Protein abundance in Escherichia coli ATCC 25922 after a 1-hour ciprofloxacin exposure (rows 1–235 of 1645)

E. coli ATCC 25922 is a standard antibiotic-susceptible reference strain. Exponential-phase cultures in LB broth were exposed for 1 hour to ciprofloxacin at the strain's minimal inhibitory concentration, then whole-cell lysates were analysed. Ciprofloxacin is a fluoroquinolone that traps DNA gyrase and topoisomerase IV on DNA, producing DNA breaks that trigger the SOS DNA-damage response.

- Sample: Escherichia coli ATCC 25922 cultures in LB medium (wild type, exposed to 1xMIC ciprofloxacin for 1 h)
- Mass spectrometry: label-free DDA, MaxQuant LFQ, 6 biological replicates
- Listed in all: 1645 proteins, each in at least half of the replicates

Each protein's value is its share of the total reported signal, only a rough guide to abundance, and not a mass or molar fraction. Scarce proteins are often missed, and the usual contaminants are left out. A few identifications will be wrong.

FAZ83_25705: 23000 ppm; fusA: 23000 ppm; rpsA: 19000 ppm; FAZ83_11335: 18000 ppm; aceE: 18000 ppm; rpoC: 14000 ppm; rpoB: 13000 ppm; rplA: 12000 ppm.
rplB: 12000 ppm; FAZ83_16760: 12000 ppm; rpsG: 12000 ppm; pflB: 12000 ppm; groL: 11000 ppm; rpsC: 11000 ppm; tsf: 10000 ppm; gapA: 10000 ppm.
rplI: 10000 ppm; FAZ83_05170: 9600 ppm; rpsD: 9600 ppm; atpD: 9400 ppm; rpsB: 9300 ppm; rpsE: 9100 ppm; aceF: 8900 ppm; rplE: 8600 ppm.
rplD: 7800 ppm; atpA: 7600 ppm; rplK: 7500 ppm; ahpC: 7300 ppm; rplJ: 7200 ppm; dnaK: 7100 ppm; FAZ83_04625: 7000 ppm; rplF: 7000 ppm.
rplL: 6900 ppm; rplC: 6600 ppm; rpoA: 6600 ppm; rpsM: 6500 ppm; ompA: 6100 ppm; lpdA: 5700 ppm; rpmC: 5600 ppm; rpsI: 5600 ppm.
rplO: 5600 ppm; infB: 5400 ppm; rplV: 5300 ppm; FAZ83_00825: 5300 ppm; pnp: 5300 ppm; gndA: 5200 ppm; cspA: 5000 ppm; rpmD: 4900 ppm.
FAZ83_02925: 4800 ppm; rplY: 4800 ppm; rpsF: 4700 ppm; FAZ83_00830: 4600 ppm; rplP: 4500 ppm; rplQ: 4500 ppm; hupA: 4300 ppm; rpsH: 4300 ppm.
aspA: 4300 ppm; FAZ83_06040: 4200 ppm; acpP: 4200 ppm; rpsJ: 4200 ppm; rplS: 4000 ppm; rplU: 4000 ppm; rpsT: 3900 ppm; adhE: 3900 ppm.
rplX: 3900 ppm; purA: 3900 ppm; rplM: 3800 ppm; nrdA: 3800 ppm; grcA: 3700 ppm; FAZ83_20885: 3700 ppm; katG: 3600 ppm; rplN: 3600 ppm.
rpsK: 3600 ppm; rplT: 3400 ppm; typA: 3400 ppm; FAZ83_23035: 3400 ppm; rpmB: 3300 ppm; rho: 3200 ppm; lysS: 3200 ppm; proS: 3000 ppm.
rpsP: 2900 ppm; rpsS: 2900 ppm; FAZ83_22845: 2800 ppm; rpmG: 2800 ppm; fbaA: 2700 ppm; acnB: 2700 ppm; FAZ83_16775: 2700 ppm; glmS: 2600 ppm.
rpsN: 2600 ppm; nusA: 2600 ppm; aspS: 2600 ppm; leuS: 2500 ppm; FAZ83_08045: 2500 ppm; FAZ83_21865: 2500 ppm; trxA: 2500 ppm; groES: 2500 ppm.
deoD: 2500 ppm; fabI: 2400 ppm; fabG: 2400 ppm; rapA: 2400 ppm; glyS: 2300 ppm; pheT: 2200 ppm; ahpF: 2200 ppm; fabB: 2200 ppm.
metK: 2200 ppm; secA: 2100 ppm; tal: 2100 ppm; accC: 2100 ppm; asnS: 2000 ppm; rpsR: 2000 ppm; efp: 2000 ppm; accA: 1900 ppm.
ftsZ: 1900 ppm; rpsU: 1900 ppm; infC: 1900 ppm; tkt: 1900 ppm; FAZ83_15965: 1800 ppm; alaS: 1800 ppm; htpG: 1800 ppm; gyrB: 1800 ppm.
FAZ83_20270: 1800 ppm; ychF: 1800 ppm; valS: 1700 ppm; gyrA: 1700 ppm; glnS: 1700 ppm; ettA: 1700 ppm; fabD: 1700 ppm; FAZ83_16950: 1700 ppm.
kdsA: 1700 ppm; atpG: 1600 ppm; bamA: 1600 ppm; gpmA: 1600 ppm; gltX: 1600 ppm; FAZ83_18325: 1600 ppm; sodA: 1500 ppm; ribE: 1500 ppm.
ileS: 1500 ppm; ftsH: 1500 ppm; serS: 1500 ppm; hslU: 1500 ppm; hupB: 1500 ppm; FAZ83_08150: 1500 ppm; FAZ83_09185: 1500 ppm; ppiD: 1400 ppm.
ptsI: 1400 ppm; skp: 1400 ppm; rfaD: 1400 ppm; FAZ83_05045: 1400 ppm; pyrG: 1400 ppm; argS: 1400 ppm; sspA: 1400 ppm; rpsO: 1400 ppm.
FAZ83_02015: 1400 ppm; FAZ83_07620: 1400 ppm; fabF: 1300 ppm; ag43: 1300 ppm; cpsG: 1300 ppm; FAZ83_18805: 1300 ppm; FAZ83_12310: 1300 ppm; cspE: 1300 ppm.
metG: 1300 ppm; FAZ83_14980: 1300 ppm; speA: 1300 ppm; tdcE: 1300 ppm; nusG: 1300 ppm; pepD: 1300 ppm; rpmH: 1300 ppm; guaA: 1300 ppm.
FAZ83_15875: 1200 ppm; trxB: 1200 ppm; rpoD: 1200 ppm; cydA: 1200 ppm; thrS: 1200 ppm; secB: 1200 ppm; hemL: 1200 ppm; tolC: 1200 ppm.
recA: 1200 ppm; FAZ83_01125: 1200 ppm; rpsL: 1200 ppm; fkpA: 1100 ppm; mdh: 1100 ppm; nuoG: 1100 ppm; FAZ83_03040: 1100 ppm; murA: 1100 ppm.
secD: 1100 ppm; acrA: 1100 ppm; purB: 1100 ppm; gpmM: 1100 ppm; FAZ83_16770: 1100 ppm; trpS: 1000 ppm; deoB: 1000 ppm; sodB: 1000 ppm.
dps: 1000 ppm; infA: 1000 ppm; guaB: 1000 ppm; miaB: 1000 ppm; rpoZ: 1000 ppm; pal: 1000 ppm; ftnA: 1000 ppm; nuoC: 1000 ppm.
rplW: 1000 ppm; clpB: 980 ppm; mnmG: 980 ppm; fdnG: 980 ppm; dapD: 980 ppm; fis: 970 ppm; glnH: 970 ppm; FAZ83_07985: 960 ppm.
cysS: 960 ppm; FAZ83_06575: 950 ppm; FAZ83_24175: 950 ppm; FAZ83_03295: 940 ppm; der: 940 ppm; FAZ83_02035: 930 ppm; greA: 920 ppm; potD: 920 ppm.
zwf: 910 ppm; sucC: 910 ppm; lepA: 910 ppm; srmB: 900 ppm; kbl: 890 ppm; ppsA: 890 ppm; proQ: 890 ppm; FAZ83_14490: 880 ppm.
FAZ83_06805: 880 ppm; FAZ83_22145: 880 ppm; odhB: 870 ppm; cysK: 870 ppm; suhB: 870 ppm; glmM: 850 ppm; pckA: 850 ppm; prlC: 850 ppm.
FAZ83_09360: 840 ppm; metQ: 830 ppm; mukB: 820 ppm.

The most abundant proteins are the translation machinery: elongation factors Tu and G, trigger factor and many ribosomal proteins. Central metabolic enzymes such as pyruvate dehydrogenase subunits, pyruvate formate-lyase and glyceraldehyde-3-phosphate dehydrogenase rank alongside them, as expected for growing bacteria.